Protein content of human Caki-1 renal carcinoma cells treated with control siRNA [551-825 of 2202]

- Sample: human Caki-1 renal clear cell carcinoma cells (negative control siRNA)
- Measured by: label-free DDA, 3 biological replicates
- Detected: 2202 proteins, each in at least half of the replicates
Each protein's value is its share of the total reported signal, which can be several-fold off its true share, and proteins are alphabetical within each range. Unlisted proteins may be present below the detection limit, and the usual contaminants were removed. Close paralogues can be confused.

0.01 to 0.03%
Symbol	Description
ABCE1	ATP-binding cassette sub-family E member 1
ACOT7	Cytosolic acyl coenzyme A thioester hydrolase
ACTR1A	Alpha-centractin
ACTR3B	Actin-related protein 3B
ADH5	Alcohol dehydrogenase class-3
ADSL	Adenylosuccinate lyase
ADSS2	Adenylosuccinate synthetase isozyme 2
AHCYL1	S-adenosylhomocysteine hydrolase-like protein 1
AHSA1	Activator of 90 kDa heat shock protein ATPase homolog 1
AIFM1	Apoptosis inducing factor mitochondria associated 1
AK1	Adenylate kinase isoenzyme 1
AKAP12	A-kinase anchor protein 12
AKR7A2	Aflatoxin B1 aldehyde reductase member 2
ANP32A	Acidic leucine-rich nuclear phosphoprotein 32 family member A
ANP32B	Acidic leucine-rich nuclear phosphoprotein 32 family member B
ANP32E	Acidic leucine-rich nuclear phosphoprotein 32 family member E
ANXA11	Annexin A11
ANXA3	Annexin A3
AP2B1	AP-2 complex subunit beta
API5	Apoptosis inhibitor 5
ARPC3	Actin-related protein 2/3 complex subunit 3
ARPC4	Actin-related protein 2/3 complex subunit 4
ARPC4-TTLL3	Actin-related protein 2/3 complex subunit 4
ASPH	Aspartyl/asparaginyl beta-hydroxylase
ASS1	Argininosuccinate synthase
ATP1A4	Sodium/potassium-transporting ATPase subunit alpha-4
ATP1B3	Sodium/potassium-transporting ATPase subunit beta-3
ATP2A2	Sarcoplasmic/endoplasmic reticulum calcium ATPase 2
ATP5F1C	ATP synthase F(1) complex subunit gamma, mitochondrial
ATP5ME	ATP synthase F(0) complex subunit e, mitochondrial
ATP5MF	ATP synthase subunit f, mitochondrial
ATP6V1A	V-type proton ATPase catalytic subunit A
ATP6V1B2	V-type proton ATPase subunit B, brain isoform
ATXN10	Ataxin-10
BANF1	Barrier-to-autointegration factor
BCAT1	Branched-chain-amino-acid aminotransferase, cytosolic
BID	BH3-interacting domain death agonist
CA2	Carbonic anhydrase 2
CALD1	Caldesmon 1
CAPN1	Calpain-1 catalytic subunit
CAPZA2	F-actin-capping protein subunit alpha-2
CAV1	Caveolin-1
CAVIN1	Caveolae-associated protein 1
CBR1	Carbonyl reductase [NADPH] 1
CBX3	Chromobox protein homolog 3
CCT6B	T-complex protein 1 subunit zeta-2
CDC37	Hsp90 co-chaperone Cdc37
CDK1	Cyclin-dependent kinase 1
CDV3	Protein CDV3 homolog
CHCHD2	Coiled-coil-helix-coiled-coil-helix domain-containing protein 2
COLGALT1	Procollagen galactosyltransferase 1
COMT	Catechol O-methyltransferase
COPS4	COP9 signalosome complex subunit 4
COTL1	Coactosin-like protein
CPOX	Oxygen-dependent coproporphyrinogen-III oxidase, mitochondrial
CPSF7	Cleavage and polyadenylation specific factor 7
CSDE1	Cold shock domain-containing protein E1
CTNNA1	Catenin alpha-1
CTNNB1	Catenin beta-1
CUTA	Protein CutA
DDB1	DNA damage-binding protein 1
DDT	D-dopachrome decarboxylase
DDX19A	ATP-dependent RNA helicase DDX19A
DDX19B	ATP-dependent RNA helicase DDX19B
DDX39B	Spliceosome RNA helicase DDX39B
DECR1	2,4-dienoyl-CoA reductase [(3E)-enoyl-CoA-producing], mitochondrial
DNM2	Dynamin-2
DPP3	Dipeptidyl peptidase 3
DYNC1LI2	Cytoplasmic dynein 1 light intermediate chain 2
ECPAS	Proteasome adapter and scaffold protein ECM29
EEF1A2	Elongation factor 1-alpha 2
EFHD2	EF-hand domain-containing protein D2
EGFR	Epidermal growth factor receptor
EHD4	EH domain-containing protein 4
EIF2S2	Eukaryotic translation initiation factor 2 subunit 2
EIF3C	Eukaryotic translation initiation factor 3 subunit C
EIF3E	Eukaryotic translation initiation factor 3 subunit E
EIF3F	Eukaryotic translation initiation factor 3 subunit F
EIF3I	Eukaryotic translation initiation factor 3 subunit I
EIF3L	Eukaryotic translation initiation factor 3 subunit L
ENO3	Beta-enolase
EPB41L2	Band 4.1-like protein 2
EPHX1	Epoxide hydrolase 1
EPS8L2	EPS8 like 2
ERO1A	ERO1-like protein alpha
ESYT1	Extended synaptotagmin-1
ETF1	Eukaryotic peptide chain release factor subunit 1
ETFA	Electron transfer flavoprotein subunit alpha
ETFB	Electron transfer flavoprotein subunit beta
F8W031	DUF3456 domain-containing protein
FABP5	Fatty acid-binding protein 5
FARSB	Phenylalanine--tRNA ligase beta subunit
FBL	Fibrillarin
FKBP4	Peptidyl-prolyl cis-trans isomerase FKBP4
G6PD	Glucose-6-phosphate 1-dehydrogenase
GCLM	Glutamate--cysteine ligase regulatory subunit
GFAP	Glial fibrillary acidic protein
GLRX3	Glutaredoxin-3
GNAI2	Guanine nucleotide-binding protein G(i) subunit alpha-2
GNB1	Guanine nucleotide-binding protein G(I)/G(S)/G(T) subunit beta-1
GRHPR	Glyoxylate reductase/hydroxypyruvate reductase
GSS	Glutathione synthetase
H0YIN7	Peptidase M24 domain-containing protein
H1-5	Histone H1.5
H2AZ1	Histone H2A.Z
H3-3A	Histone H3.3
HADH	3-hydroxyacyl-CoA dehydrogenase
HINT1	Adenosine 5'-monophosphoramidase HINT1
HMGCS1	Hydroxymethylglutaryl-CoA synthase, cytoplasmic
HNRNPF	Heterogeneous nuclear ribonucleoprotein F
HNRNPH1	Heterogeneous nuclear ribonucleoprotein H1
HNRNPL	Heterogeneous nuclear ribonucleoprotein L
HSD17B4	Peroxisomal multifunctional enzyme type 2
HSP90AA2P	Heat shock protein HSP 90-alpha A2
HUWE1	HECT-type E3 ubiquitin transferase
IDH1	Isocitrate dehydrogenase [NADP] cytoplasmic
IMPA1	Inositol monophosphatase 1
IPO7	Importin-7
ITGAV	Integrin subunit alpha V
JPT2	Jupiter microtubule associated homolog 2
KIF5B	Kinesin-1 heavy chain
LAMB1	Laminin subunit beta-1
LAMC1	Laminin subunit gamma-1
LRRC47	Leucine-rich repeat-containing protein 47
LYPLA1	Acyl-protein thioesterase 1
MACF1	Microtubule actin crosslinking factor 1
MACROH2A1	Core histone macro-H2A.1
MAGED2	MAGE family member D2
MAT2A	S-adenosylmethionine synthase isoform type-2
MCM2	DNA replication licensing factor MCM2
MCM3	DNA replication licensing factor MCM3
MCM5	DNA replication licensing factor MCM5
MSH2	DNA mismatch repair protein Msh2
MTHFD2	methenyltetrahydrofolate cyclohydrolase
MTPN	Myotrophin
MYDGF	Myeloid derived growth factor
MYH10	Myosin heavy chain 10
MYL1	Myosin light chain 1/3, skeletal muscle isoform
NANS	N-acetylneuraminate-9-phosphate synthase
NAP1L4	Nucleosome assembly protein 1-like 4
NIBAN2	Protein Niban 2
NMT1	Glycylpeptide N-tetradecanoyltransferase 1
NOLC1	Nucleolar and coiled-body phosphoprotein 1
NOMO2	BOS complex subunit NOMO2
NQO1	NAD(P)H dehydrogenase [quinone] 1
NSFL1C	NSFL1 cofactor p47
NUDT21	Cleavage and polyadenylation specificity factor subunit 5
NUP155	Nuclear pore complex protein Nup155
NUP93	Nuclear pore complex protein Nup93
OXCT1	Succinyl-CoA:3-ketoacid coenzyme A transferase 1, mitochondrial
P3H1	Prolyl 3-hydroxylase 1
P3H2	Prolyl 3-hydroxylase 2
PABPC1L	Polyadenylate-binding protein 1-like
PACSIN2	Protein kinase C and casein kinase substrate in neurons protein 2
PAFAH1B2	Platelet-activating factor acetylhydrolase IB subunit alpha2
PCK2	Phosphoenolpyruvate carboxykinase [GTP], mitochondrial
PDAP1	28 kDa heat- and acid-stable phosphoprotein
PDHB	Pyruvate dehydrogenase E1 component subunit beta, mitochondrial
PDLIM7	PDZ and LIM domain protein 7
PEBP1	Phosphatidylethanolamine-binding protein 1
PFDN2	Prefoldin subunit 2
PFDN5	Prefoldin subunit 5
PFN2	Profilin
PGM3	Phosphoacetylglucosamine mutase
PNP	Purine nucleoside phosphorylase
PPIF	Peptidyl-prolyl cis-trans isomerase F, mitochondrial
PPP1CB	Serine/threonine-protein phosphatase
PPP2CA	Serine/threonine-protein phosphatase 2A catalytic subunit alpha isoform
PRPF19	Pre-mRNA-processing factor 19
PRPS1	Ribose-phosphate pyrophosphokinase 1
PSMB4	Proteasome subunit beta type-4
PSMB5	Proteasome subunit beta type-5
PSMC5	26S proteasome regulatory subunit 8
PSMD12	26S proteasome non-ATPase regulatory subunit 12
PSMD13	26S proteasome non-ATPase regulatory subunit 13
PSMD4	26S proteasome non-ATPase regulatory subunit 4
PSMD5	26S proteasome non-ATPase regulatory subunit 5
PSMD6	26S proteasome non-ATPase regulatory subunit 6
PSMD8	26S proteasome non-ATPase regulatory subunit 8
PSME3	Proteasome activator complex subunit 3
PTPA	Serine/threonine-protein phosphatase 2A activator
QARS1	Glutamine--tRNA ligase
RAB11A	RAB11A, member RAS oncogene family
RAB11B	Ras-related protein Rab-11B
RAB2B	RAB2B, member RAS oncogene family
RACK1	Small ribosomal subunit protein RACK1
RALY	RNA-binding protein Raly
RANGAP1	Ran GTPase-activating protein 1
RBM39	RNA-binding protein 39
RBMXL2	RNA-binding motif protein, X-linked-like-2
RCC1	Regulator of chromosome condensation
RCC2	Protein RCC2
RHOA	Transforming protein RhoA
RNPEP	Aminopeptidase B
RPA1	Replication protein A 70 kDa DNA-binding subunit
RPL13AP3	Putative ribosomal protein uL13-like
RPL17	Large ribosomal subunit protein uL22
RPL18A	60S ribosomal protein L18a
RPL24	Large ribosomal subunit protein eL24
RPL26	Large ribosomal subunit protein uL24
RPL26L1	Ribosomal protein uL24-like
RPL31	Large ribosomal subunit protein eL31
RPL35A	Large ribosomal subunit protein eL33
RPL38	Large ribosomal subunit protein eL38
RPL8	Large ribosomal subunit protein uL2
RPS26P11	Putative ribosomal protein eS26-like
RRM2	Ribonucleoside-diphosphate reductase subunit M2
RSU1	Ras suppressor protein 1
SARS1	Serine--tRNA ligase, cytoplasmic
SCP2	Sterol carrier protein 2
SDCBP	Syndecan binding protein
SEC13	Protein SEC13 homolog
SEC23A	Protein transport protein Sec23A
SEC31A	Protein transport protein Sec31A
SEPTIN7	Septin
SEPTIN9	Septin-9
SF3A1	Splicing factor 3A subunit 1
SF3A3	Splicing factor 3A subunit 3
SF3B1	Splicing factor 3B subunit 1
SF3B2	Splicing factor 3B subunit 2
SF3B4	Splicing factor 3B subunit 4
SGTA	Small glutamine rich tetratricopeptide repeat co-chaperone alpha
SLC25A5	ADP/ATP translocase 2
SLC2A1	Solute carrier family 2, facilitated glucose transporter member 1
SMC2	Structural maintenance of chromosomes protein 2
SNRNP200	U5 small nuclear ribonucleoprotein 200 kDa helicase
SNRPA1	U2 small nuclear ribonucleoprotein A'
SNRPD2	Small nuclear ribonucleoprotein Sm D2
SNRPE	Small nuclear ribonucleoprotein E
SNX12	Sorting nexin 12
SQOR	Sulfide:quinone oxidoreductase, mitochondrial
SRM	Spermidine synthase
SRP14	Signal recognition particle 14 kDa protein
SRP9	Signal recognition particle 9 kDa protein
SRRM2	Serine/arginine repetitive matrix protein 2
SRSF10	Serine/arginine-rich splicing factor 10
SSB	Lupus La protein
SSR1	Translocon-associated protein subunit alpha
SSR4	Translocon-associated protein subunit delta
SSRP1	FACT complex subunit SSRP1
SURF4	Surfeit locus protein 4
TBCA	Tubulin-specific chaperone A
TMED10	Transmembrane emp24 domain-containing protein 10
TNFAIP2	Tumor necrosis factor alpha-induced protein 2
TNPO1	Transportin-1
TOMM70	Mitochondrial import receptor subunit TOM70
TOP2A	DNA topoisomerase 2-alpha
TPM1	Tropomyosin alpha-1 chain
TPM3	Tropomyosin 3
TPM4	Tropomyosin alpha-4 chain
TPR	Nucleoprotein TPR
TRA2B	Transformer-2 protein homolog beta
TRIP13	Pachytene checkpoint protein 2 homolog
TXNDC17	Thioredoxin domain-containing protein 17
UBA2	SUMO-activating enzyme subunit 2
UBAP2L	Ubiquitin associated protein 2 like
UBE2D2	E2 ubiquitin-conjugating enzyme
UBE2D3	Ubiquitin-conjugating enzyme E2 D3
UBE2L3	Ubiquitin-conjugating enzyme E2 L3
UBE2M	NEDD8-conjugating enzyme Ubc12
UBE2N	Ubiquitin-conjugating enzyme E2 N
UCHL5	Ubiquitin carboxyl-terminal hydrolase
UGDH	UDP-glucose 6-dehydrogenase
UGGT1	UDP-glucose:glycoprotein glucosyltransferase 1
UGP2	UTP--glucose-1-phosphate uridylyltransferase
UPF1	Regulator of nonsense transcripts 1
UQCRC1	Cytochrome b-c1 complex subunit 1, mitochondrial
UQCRC2	Cytochrome b-c1 complex subunit 2, mitochondrial
UROD	Uroporphyrinogen decarboxylase
USP10	Ubiquitin carboxyl-terminal hydrolase 10
USP14	Ubiquitin carboxyl-terminal hydrolase 14
USP5	Ubiquitin carboxyl-terminal hydrolase 5
VBP1	Prefoldin subunit 3
VCAM1	Vascular cell adhesion protein 1
VPS35	Vacuolar protein sorting-associated protein 35